Title: ZRANB1 (Ubiquitin thioesterase ZRANB1), Homo sapiens

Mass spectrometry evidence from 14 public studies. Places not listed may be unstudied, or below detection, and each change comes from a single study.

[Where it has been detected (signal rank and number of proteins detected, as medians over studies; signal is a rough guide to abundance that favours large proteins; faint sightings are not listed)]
HEK293T cells — #5900 of 8800 (2 studies, 5000 to 6700)

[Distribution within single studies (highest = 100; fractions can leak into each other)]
Jurkat cells 100, PF-382 cells 62, MOLT-3 cells 61, P12-ICHIKAWA cells 61, down to 697 cells 23

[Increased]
cultured human cells; covalent PIN1 inhibitor CL41 vs DMSO: 1.4x (n=2)
cultured human cells; covalent PIN1 inhibitor CL71 vs DMSO: 1.4x (n=2)
human HT-1080 fibrosarcoma cells; elesclomol with CuCl2 vs vehicle (DMSO): 2.4x (n=3)
human HT-1080 fibrosarcoma cells; RSL3 vs vehicle (DMSO): 1.3x (n=3)

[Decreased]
human HEK cells with inducible His-tagged AFG3L2; doxycycline-induced AFG3L2 E408Q vs uninduced (DMSO): 1.6x (n=5)
human HEK cells with inducible His-tagged SPG7; doxycycline-induced SPG7 E409Q vs uninduced (DMSO): 2.3x (n=5)
human OMM2.5 uveal melanoma cells expressing Cas9 with a doxycycline-inducible CDS2 sgRNA; doxycycline-induced CDS2 knockout vs DMSO vehicle: 1.5x (n=3)

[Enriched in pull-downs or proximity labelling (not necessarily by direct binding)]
anti-HA pull-downs of lysate from human BT549 breast cancer cells; HA-Ub-PA probe pull-down vs no-probe control: quantified only in HA-Ub-PA probe (n=2)
Strep-Tactin pull-downs from human HEK293T cell lysate; ubiquitin pull-down vs empty beads: quantified only in ubiquitin (n=3)
streptavidin pull-downs of biotinylated proteins from human HEK293T cells transiently expressing APEX2 fusion proteins; GPER1-APEX2 with estradiol vs APEX2-NES control: 2.5x (n=3)
anti-HA pull-downs from human SH-SY5Y neuroblastoma cell lysates; HA-Ub-PA probe pull-down vs no-probe control: quantified only in probe, DMSO (n=2)

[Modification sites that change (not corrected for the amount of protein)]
S697 phosphorylation (Q9UGI0): human RPE1 epithelial cells; DYRK1B-SFB overexpression (doxycycline, 36 h) vs DYRK1B control line: 2x higher (n=2)
S697 phosphorylation (Q9UGI0): human RPE-1 retinal pigment epithelial cells; kinase-dead DYRK1A(K188R)-SFB vs wild-type DYRK1A-SFB overexpression: 1.5x lower (n=4)